3-Hydroxymyristic acid

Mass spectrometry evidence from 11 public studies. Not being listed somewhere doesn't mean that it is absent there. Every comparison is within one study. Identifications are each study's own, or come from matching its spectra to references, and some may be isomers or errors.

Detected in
- blood serum (Homo sapiens)	3 studies
- cultured cells (Acinetobacter johnsonii)	1 study
- cultured cells (Acinetobacter radioresistens)	1 study
- cultured cells (Eggerthella lenta)	1 study
- cultured cells (Escherichia coli)	1 study
- cultured cells (Fusobacterium nucleatum)	1 study
- PC-3 cells (Homo sapiens)	1 study
- intestinal lumen (Homo sapiens)	1 study
- stool (Homo sapiens)	1 study
- feces (Homo sapiens)	1 study
- blood serum (Mus musculus)	1 study
- blood plasma (Sorex araneus)	1 study

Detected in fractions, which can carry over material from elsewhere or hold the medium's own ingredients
- cultured cells, culture medium (Acinetobacter johnsonii)	1 study
- cultured cells, culture medium (Acinetobacter radioresistens)	1 study
- cultured cells, culture medium (Eggerthella lenta)	1 study

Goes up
- immediately after race walking vs before exercise [serum of male student race walkers]: 1.5× (n=19)
- immediately after race walk vs before race walk [serum of male student race-walking athletes]: 1.7× (n=19)
- 48 h vs 6 h of growth in CHG medium [anaerobic liquid cultures of Fusobacterium nucleatum (cells and medium)]: 2.7× (n=3)
- colorectal adenoma vs healthy controls [human feces]: 1.7× (n=30)